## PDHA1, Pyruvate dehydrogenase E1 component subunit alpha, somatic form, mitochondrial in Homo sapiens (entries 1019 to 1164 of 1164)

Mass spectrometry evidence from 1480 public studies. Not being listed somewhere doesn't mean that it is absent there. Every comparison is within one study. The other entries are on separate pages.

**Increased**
* oxaliplatin vs untreated, both with scramble siRNA — human SW620 colorectal cancer cells — 2.8-fold (n=3)
* oxaliplatin vs untreated, both with OGT knockdown — human SW620 colorectal cancer cells — 3.1-fold (n=3)
* MVA infection (12 h) vs mock-infected (12 h) — PMA-differentiated human THP-1 macrophages — 1.4-fold (n=2)
* MVA infection with cytosine arabinoside (12 h) vs mock-infected (12 h) — PMA-differentiated human THP-1 macrophages — 1.4-fold (n=2)
* PMA-differentiated M0 macrophages vs undifferentiated THP-1 monocytes — PMA-differentiated human THP-1 macrophages vs human THP-1 cells — 2-fold (n=3)
* c-Myc overexpression vs immortalized TS cells — human TIG-3 diploid fibroblasts — 1.5-fold (n=4)
* DON plus prostratin vs untreated — human U937 promonocytic cells — 1.3-fold (n=3)
* RAD23B siRNA vs non-targeting control siRNA, in etoposide-induced senescent cells — human WI-38 fibroblasts made senescent by etoposide treatment — 1.4-fold (n=4)

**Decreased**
* interferon alpha (500 U/mL, 16 h) vs untreated, in eGFP-expressing cells — human A549 cells with doxycycline-induced expression of a V5-tagged protein — 2.6-fold (n=3)
* Alzheimer's disease vs age-matched controls — angular gyrus of human brain, sarkosyl-insoluble fraction — 1.6-fold (n=44)
* EBV infection (4 days) vs uninfected — primary B cells isolated from human peripheral blood and cultured — 1.7-fold (n=3)
* EBV infection (7 days) vs uninfected — primary B cells isolated from human peripheral blood and cultured — 1.7-fold (n=3)
* EBV infection (14 days) vs uninfected — primary B cells isolated from human peripheral blood and cultured — 1.7-fold (n=3)
* EBV infection (28 days) vs uninfected — primary B cells isolated from human peripheral blood and cultured — 1.8-fold (n=3)
* BT-549 triple-negative breast cancer cells vs non-tumorigenic MCF-10A cells — human BT-549 breast cancer cells vs human MCF-10A breast epithelial cells — 2.6-fold (n=9)
* hESC-macrophage engraftment vs no macrophages, day 3 — engineered cardiac microtissues from human embryonic stem cell-derived cardiomyocytes and fibroblasts — 1.8-fold (n=7)
* hESC-macrophage engraftment vs no macrophages, day 14 — engineered cardiac microtissues from human embryonic stem cell-derived cardiomyocytes and fibroblasts — 1.5-fold (n=9)
* day 43 vs day 0 of differentiation — human cerebral organoids derived from stem cells — 1.3-fold (n=4)
* day 70 vs day 0 of differentiation — human cerebral organoids derived from stem cells — 1.3-fold (n=4)
* colorectal cancer vs adenoma — colorectal carcinoma tissue vs colorectal adenoma tissue — 1.5-fold (n=30)
* GC7 vs untreated — human DU145 prostate cancer cells — 2.2-fold (n=3)
* UVA irradiation (7 days) vs unirradiated — primary normal human epidermal keratinocytes (NHEK) expanded in culture — quantified only in control 7 d (n=3)
* cerebral amyloid angiopathy vs non-demented controls (Braak 0-3) — frontal cortex tissue homogenates from human donors — 1.6-fold (n=5)
* MLN4924 vs DMSO in complete medium — human HEK293T cells — 1.6-fold (n=4)
* MLN4924 vs DMSO in cysteine-free medium — human HEK293T cells — 1.6-fold (n=4)
* elesclomol with CuCl2 vs vehicle (DMSO) — human HT-1080 fibrosarcoma cells — 1.5-fold (n=3)
* PSTK knockout vs wild type — human HT-1080 cells — 3-fold (n=5)
* PSTK knockout vs wild type, both treated with BSO — human HT-1080 cells — 1.9-fold (n=5)
* hydrogen peroxide (2 h, lysed 24 h later) vs untreated — proliferative early-passage human IMR90 lung fibroblasts — 1.7-fold (n=3)
* MYLIP knockdown vs non-targeting control — lysosomes isolated by Lyso-IP from human K562 CRISPRi cells (total lysosomal extract) — 1.6-fold (n=3)
* lung adenocarcinoma vs matched adjacent normal lung — surgically resected lung tissue from lung adenocarcinoma patients — 1.6-fold (n=22)
* TR-57 (150 nM, 48 h) vs DMSO vehicle — human MDA-MB-231 triple-negative breast cancer cells — 3.2-fold (n=11)
* MDA-MB-231 triple-negative breast cancer cells vs non-tumorigenic MCF-10A cells — human MDA-MB-231 breast cancer cells vs human MCF-10A breast epithelial cells — 1.8-fold (n=9)
* pancreatic ductal adenocarcinoma vs normal — formalin-fixed paraffin-embedded pancreas tissue from people — 1.9-fold (n=9)
* fixed for 20 min (0.3) vs fresh — single human RKO cells — 1.7-fold (n=17)
* fixed for 20 min (1) vs fresh — single human RKO cells — 1.7-fold (n=17)
* palbociclib alone (enlarged) vs palbociclib plus Torin1 for 6 days — human RPE1 cells arrested in G1 with palbociclib — 1.4-fold (n=3)
* periprosthetic joint infection vs non-infectious arthroplasty failure — sonicate fluid from arthroplasty components removed at revision surgery from people — 2.5-fold (n=24)
* severe obesity vs non-obese controls — visceral abdominal adipose tissue of adults — 2.5-fold (n=16)

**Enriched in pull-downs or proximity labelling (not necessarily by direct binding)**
* HA-SARS-CoV ORF3b pull-down vs control pull-down — anti-HA pull-downs from human A549 cells expressing HA-tagged viral proteins — quantified only in SARS ORF3b (n=4)
* anti-SND1 pull-down vs IgG, uninfected cells — co-immunoprecipitations from human A549-ACE2 cells — 6.3-fold (n=2)
* anti-SND1 pull-down vs IgG, SARS-CoV-2 infected cells — co-immunoprecipitations from human A549-ACE2 cells — 6.5-fold (n=2)
* anti-RBPMS pull-down vs IgG control — immunoprecipitates from human embryonic stem cells — quantified only in RBPMS IP (n=3)
* anti-Protrudin immunoprecipitation vs no-antibody control — immunoprecipitates from DSP-crosslinked human HCT116 cells — 2.5-fold (n=3)
* anti-HUWE1 pull-down vs IgG control, in parental cells — immunoprecipitates from human HCT116 cells — 4.1-fold (n=3)
* anti-HUWE1 pull-down vs IgG control, in HUWE1-WT cells — immunoprecipitates from human HCT116 cells — 5.3-fold (n=3)
* HUWE1 pull-down vs IgG control, parental cells — immunoprecipitates from parental human HCT116 cells — quantified only in Parental HUWE1 IP (n=3)
* HUWE1 pull-down vs IgG control, HUWE1-WT cells — immunoprecipitates from human HCT116 cells with the wild-type HUWE1 cysteine re-introduced at the endogenous locus — quantified only in WT HUWE1 IP (n=3)
* GTPBP8-BirA* vs mitochondrial targeting sequence-BirA* control — streptavidin pull-downs of biotinylated proteins from mitochondria of human HEK293 Flp-In T-REx cells expressing BirA* fusions — 3.1-fold (n=3)
* GTPBP8 S124A-BirA* vs mitochondrial targeting sequence-BirA* control — streptavidin pull-downs of biotinylated proteins from mitochondria of human HEK293 Flp-In T-REx cells expressing BirA* fusions — 3.1-fold (n=3)
* MTS-APEX2 labelling pull-down vs negative control — streptavidin pull-downs of biotin-labelled proteins from human HEK293 cells expressing mitochondrial matrix-targeted APEX2 — 11-fold (n=3)
* full-length MAGOH pull-down vs anti-FLAG control — anti-FLAG pull-downs from human HEK-293 cells — quantified only in MAGOH full length (n=3)
* HA-CCDC127 pull-down vs mock, both in FAM136A knockout cells — anti-HA immunoprecipitates from human HEK293 Flp-In T-REx FAM136A knockout cells grown on glucose — 2.6-fold (n=4)
* anti-SSBP1 antibody vs control IgG — antibody-guided proximity-labeling pull-downs from human HEK293T cells — 11-fold (n=3)
* anti-TOMM20 antibody vs control IgG — antibody-guided proximity-labeling pull-downs from human HEK293T cells — 4.5-fold (n=3)
* ASH2L IP vs IgG control IP — endogenous immunoprecipitations from human HEK293T cells — 3.6-fold (n=3)
* HA-NS1 (F103/M106, G184) pull-down vs untransfected control — anti-HA pull-downs from human HEK293T cells — 7-fold (n=4)
* APEX-p62 pull-down vs APEX alone — APEX proximity-labelling pull-downs from human HEK293T cells — 2.2-fold (n=5)
* AIFM1-HA pull-down vs mock — anti-HA pull-downs from human HEK293T AIFM1 knockout cells — 3.1-fold (n=4)
* SunTag-tagged PFN1 C71G vs untagged PFN1 C71G — streptavidin pull-downs from methanol-fixed human HEK293T cells expressing profilin 1 variants, labelled in trans with antibody-APEX2 — 2.2-fold (n=3)
* PRICKLE2 miniTurboID vs miniTurboID alone — streptavidin pull-downs of biotinylated proteins from human HEK293 T-REx cells expressing miniTurboID-V5 — 2.9-fold (n=5)
* CDK5RAP2 pull-down vs no-antibody control, DMSO-treated — centrosome-bait immunoprecipitates from iPSC-derived human neural stem cells (day 15) — quantified only in CDK5RAP2 DMSO (n=4)
* IFNAR1-TurboID vs Lyn11-GFP-TurboID, no IFN-α2 — streptavidin pull-downs of biotinylated proteins from human MRC-5/hTERT lung fibroblasts expressing TurboID fusions — 8-fold (n=2)
* IFNAR1-TurboID vs Lyn11-GFP-TurboID, both with IFN-α2 for 20 min — streptavidin pull-downs of biotinylated proteins from human MRC-5/hTERT lung fibroblasts expressing TurboID fusions — 7.1-fold (n=3)
* IFNAR1-TurboID vs Lyn11-GFP-TurboID, both with IFN-α2 for 60 min — streptavidin pull-downs of biotinylated proteins from human MRC-5/hTERT lung fibroblasts expressing TurboID fusions — 8.8-fold (n=3)
* STAT1-TurboID vs TurboID-GFP, no IFN-α2 — streptavidin pull-downs of biotinylated proteins from human MRC-5/hTERT lung fibroblasts expressing TurboID fusions — 3-fold (n=3)
* STAT1-TurboID vs TurboID-GFP, both with IFN-α2 for 120 min — streptavidin pull-downs of biotinylated proteins from human MRC-5/hTERT lung fibroblasts expressing TurboID fusions — 4.5-fold (n=3)
* anti-USP15 IP vs IgG IP, both after mitomycin C — immunoprecipitates from human MV4-11 acute myeloid leukemia cells — 2-fold (n=3)
* G3BP1-APEX vs NES-APEX pull-down, both with DMSO and arsenate stress — streptavidin pull-downs of APEX-biotinylated proteins from tetracycline-induced human U2OS cells under sodium arsenate stress — 2.4-fold (n=3)

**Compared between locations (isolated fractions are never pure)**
* late vs early endosomes, infected without amphotericin B — Homo sapiens A549 cells — 1.7-fold higher (n=3)
* primary adipocytes vs stromal vascular fraction — Homo sapiens — 2.1-fold higher (n=7)
* density fraction 7 (mitochondria-enriched EVs) vs fraction 4 (endo-lysosomal-enriched EVs) — extracellular vesicles isolated by density gradient from postmortem brain tissue of individuals with Alzheimer's disease — 5.6-fold higher (n=8)
* density fraction 8 vs fraction 1 — extracellular vesicles isolated by density gradient from postmortem brain tissue of individuals with Alzheimer's disease — 9.9-fold higher (n=5)
* membrane/organelle fraction vs cytosol, resting cells — Homo sapiens CD4+ T cells — 3.9-fold higher (n=3)
* artery vs adjacent parenchyma, non-demented control — Homo sapiens — 2-fold lower (n=4)
* nucleus vs cytoplasm in mock-infected cells — Homo sapiens cultured cells — 3.5-fold lower (n=4)
* foreskin fibroblasts vs HS980 embryonic stem cells — Homo sapiens — 1.3-fold lower (n=3)
* nuclear vs cytoplasmic fraction, mock-infected — Homo sapiens foreskin fibroblasts — 2.2-fold lower (n=3)
* nuclear fraction vs cytoplasmic fraction — Homo sapiens HEK293F cells — 2.4-fold lower (n=4)
* microsomes vs cell lysate — human HEK293T cells expressing cleavable epitope-tagged REEP5 — 2.5-fold lower (n=3)
* microsomes vs cell lysate — human HEK293T cells expressing cleavable epitope-tagged SEC61b — 3.1-fold lower (n=3)
* hepatic stellate cells vs hepatocytes — Homo sapiens — 2.1-fold lower (n=3)
* HepG2 cells vs PH5CH hepatocytes — Homo sapiens — 2.4-fold higher (n=3)
* HT-29 cells vs iPSCs — Homo sapiens — 2.1-fold lower (n=3)
* HUVECs vs iPSCs — Homo sapiens — 1.8-fold lower (n=3)
* neurites vs somata, wild-type ZNF804A — Homo sapiens iPSC-derived cortical neurons — 1.9-fold lower (n=5)
* 30,000 g pellet vs 10,000 g pellet — extracellular vesicles from conditioned medium of human Jurkat cells — 2.8-fold lower (n=3)
* KURAMOCHI vs NIHOVCAR3 cells — Homo sapiens — 2.4-fold higher (n=6)
* liver sinusoidal endothelial cells vs hepatocytes — Homo sapiens — 2.9-fold lower (n=3)
* MoVes vs small EVs — extracellular vesicles from human MDA-MB-231 breast cancer cells — 9.9-fold higher (n=3)
* monocytes vs CD8+ T cells — Homo sapiens — 2.3-fold lower (n=4)
* hSYN1::dTomato+ neurons vs SOX2::EGFP+ progenitors at day 60 — Homo sapiens — 1.4-fold higher (n=3)
* hSYN1::dTomato+ neurons vs SOX2::EGFP+ progenitors at day 90 — Homo sapiens — 1.4-fold higher (n=3)
* stroma vs tumor epithelium — Homo sapiens — 1.6-fold lower (n=15)
* PC3 vs 22RV1 cells, both vehicle controls in full medium — Homo sapiens — 1.7-fold higher (n=2)
* RKO cells vs iPSCs — Homo sapiens — 1.7-fold lower (n=3)
* skull vs pelvis — Homo sapiens — 1.9-fold higher (n=15)
* subacromial bursa vs supraspinatus tendon — Homo sapiens — 2.1-fold higher (n=7)
* extracellular vesicles vs whole cell lysate — Homo sapiens trophectoderm stem cells — 1.8-fold lower (n=6)
* white matter vs cortex in control brain — laser-microdissected formalin-fixed post-mortem human brain tissue — 2.1-fold lower (n=3)

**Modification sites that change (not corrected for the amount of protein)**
* K385 acetylation (P08559): MS-275 (3 µM, 6 h) vs untreated — human HAP1 cells — 1.5-fold higher (n=3)
* K385 acetylation (P08559): MS-275 (3 µM, 24 h) vs untreated — human HAP1 cells — 3.3-fold higher (n=3)
* K83 GlyGly(K) remnant of ubiquitin and ISG15 conjugation (P08559): ISG15 knockdown vs control — lipid droplets isolated from oleic acid-treated, Mycobacterium tuberculosis-infected human THP-1 macrophages — quantified only in Control (n=3)
* S232 phosphorylation (P08559): CT45 siRNA vs control siRNA, untreated — human 59M ovarian cancer cells — 4-fold lower (n=4)
* S232 phosphorylation (P08559): RICTOR shRNA vs scrambled shRNA, both not irradiated — human ACHN kidney cancer cells with RICTOR shRNA vs human ACHN kidney cancer cells with scrambled shRNA — 3.5-fold lower (n=4)
* S232 phosphorylation (P08559): RICTOR shRNA vs scrambled shRNA, both after ionizing irradiation — human ACHN kidney cancer cells with RICTOR shRNA vs human ACHN kidney cancer cells with scrambled shRNA — 3.2-fold lower (n=4)
* S232 phosphorylation (P08559): MRTX1257 (24 h) vs DMSO — human NCI-H358 lung cancer cells — 2.2-fold higher (n=4)
* S232 phosphorylation (P08559): MRTX1257 (72 h) vs DMSO — human NCI-H358 lung cancer cells — 2.1-fold higher (n=4)
* S232 phosphorylation (P08559): activation for 15 min vs unstimulated — human Jurkat T cells — 2.3-fold higher (n=3)
* S232 phosphorylation (P08559): long-term estrogen-deprived (LTED) vs parental, both serum-starved and unstimulated — human MCF7 breast cancer cells — 5-fold lower (n=3)
* S232 phosphorylation (P08559): MRTX1257 (24 h) vs DMSO — human MIA PaCa-2 pancreatic cancer cells — 3.2-fold higher (n=4)
* S232 phosphorylation (P08559): vvDD-IL2 vaccinia virus infection vs mock — human PANC-1 pancreatic carcinoma cells — 1.5-fold higher (n=4)
* S232 phosphorylation (P08559): copanlisib plus subasumstat (24 h) vs vehicle control (24 h) — human pancreatic ductal adenocarcinoma cells — 2.7-fold higher (n=3)
* S232 phosphorylation (P08559): USP7 inhibitor (4 h) vs untreated — human retinal pigment epithelial cells — 1.7-fold lower (n=2)
* S232 phosphorylation (P08559): okadaic acid vs untreated — human retinal pigment epithelial cells — 1.6-fold higher (n=3)
* S232 phosphorylation (P08559): DYRK1A(WT)-SFB overexpression vs parental — human RPE-1 retinal pigment epithelial cells — 2-fold higher (n=4)
* S232 phosphorylation (P08559): kinase-dead DYRK1A(K188R)-SFB vs wild-type DYRK1A-SFB overexpression — human RPE-1 retinal pigment epithelial cells — 1.8-fold lower (n=4)
* S232 phosphorylation (P08559): differentiated adipocytes (solvent) vs preadipocytes — differentiated human SGBS adipocytes at day 12 vs human SGBS preadipocytes — quantified only in preadipocytes (n=4)
* S232 phosphorylation (P08559): SCF (8 min) vs untreated — human skin-derived mast cells cultured from skin — 2.5-fold lower (n=3)
* S232 phosphorylation (P08559): SCF (30 min) vs untreated — human skin-derived mast cells cultured from skin — 2.9-fold lower (n=3)
* S232 phosphorylation (P08559): SCF (8 min) vs untreated — human skin-derived mast cells cultured from foreskin tissue — 3.4-fold lower (n=3)
* S232 phosphorylation (P08559): SCF (30 min) vs untreated — human skin-derived mast cells cultured from foreskin tissue — 2.8-fold lower (n=3)
* S232 phosphorylation (P08559): hypoxia and glucose deprivation vs normoxia and glucose-replete — human T24 bladder cancer cells — 20-fold higher (n=3)
* S293 phosphorylation (P08559): CT45 siRNA vs control siRNA, untreated — human 59M ovarian cancer cells — 1.7-fold lower (n=4)
* S293 phosphorylation (P08559): mavacamten vs DMSO control — human cardiac organoids derived from pluripotent stem cells in culture — quantified only in Mavacamten (n=4)
* S293 phosphorylation (P08559): activation for 15 min vs unstimulated — human Jurkat T cells — 4.5-fold higher (n=3)
* S293 phosphorylation (P08559): activation for 6 h vs unstimulated — human Jurkat T cells — 2.9-fold higher (n=3)
* S293 phosphorylation (P08559): activation for 18 h vs unstimulated — human Jurkat T cells — 5.3-fold higher (n=3)
* S293 phosphorylation (P08559): copanlisib plus subasumstat (24 h) vs vehicle control (24 h) — human pancreatic ductal adenocarcinoma cells — 1.7-fold higher (n=3)
* S293 phosphorylation (P08559): DYRK1A(WT)-SFB overexpression vs parental — human RPE-1 retinal pigment epithelial cells — 1.4-fold higher (n=4)
* S293 phosphorylation (P08559): kinase-dead DYRK1A(K188R)-SFB vs wild-type DYRK1A-SFB overexpression — human RPE-1 retinal pigment epithelial cells — 1.5-fold lower (n=4)
* S293 phosphorylation (P08559): 2 µM rosiglitazone vs solvent control — differentiated human SGBS adipocytes at day 12 — 4.3-fold higher (n=4)
* S293 phosphorylation (P08559): differentiated adipocytes (solvent) vs preadipocytes — differentiated human SGBS adipocytes at day 12 vs human SGBS preadipocytes — 4.2-fold lower (n=4)
* S295 phosphorylation (P08559): 2 µM rosiglitazone vs solvent control — differentiated human SGBS adipocytes at day 12 — 5.2-fold higher (n=4)
* S295 phosphorylation (P08559): differentiated adipocytes (solvent) vs preadipocytes — differentiated human SGBS adipocytes at day 12 vs human SGBS preadipocytes — 11-fold lower (n=4)
* S300 phosphorylation (P08559): CT45 siRNA vs control siRNA, untreated — human 59M ovarian cancer cells — 1.7-fold lower (n=4)
* S300 phosphorylation (P08559): RICTOR shRNA vs scrambled shRNA, both not irradiated — human ACHN kidney cancer cells with RICTOR shRNA vs human ACHN kidney cancer cells with scrambled shRNA — 2.2-fold lower (n=4)
* S300 phosphorylation (P08559): hydrocortisone (2.75 µM, 48 h) vs vehicle — human H1944 lung adenocarcinoma cells grown after hormone deprivation — 3.5-fold higher (n=3)
* S300 phosphorylation (P08559): copanlisib plus subasumstat (24 h) vs vehicle control (24 h) — human pancreatic ductal adenocarcinoma cells — 2.3-fold higher (n=3)
* S300 phosphorylation (P08559): 2 µM rosiglitazone vs solvent control — differentiated human SGBS adipocytes at day 12 — 4.2-fold higher (n=4)
* S300 phosphorylation (P08559): LB-100 (4 µM, 12 h) vs untreated — human SW-480 colorectal adenocarcinoma cells — 1.8-fold lower (n=4)
* S300 phosphorylation (P08559): 10 µM L41 (72 h) vs untreated — human U251 glioblastoma cells — 2.1-fold higher (n=4)
* S300 phosphorylation (P08559): 10 µM ALGERNON (72 h) vs untreated — human U251 glioblastoma cells — 1.7-fold lower (n=4)
* Y242 phosphotyrosine (P08559): CRP-XL (10 µg/ml, 5 min) vs resting — washed blood platelets from healthy adult volunteers — 1.4-fold lower (n=5)
* Y301 tyrosine phosphorylation (P08559): CSK inhibitor (120 min) vs DMSO — human DOHH2 B-cell lymphoma cells — 1.5-fold higher (n=3)
* Y301 tyrosine phosphorylation (P08559): 3-IB-PP1 (15 min) vs DMSO — human TMD8 B-cell lymphoma cells expressing analog-sensitive CSK-T266G — 2.2-fold lower (n=2)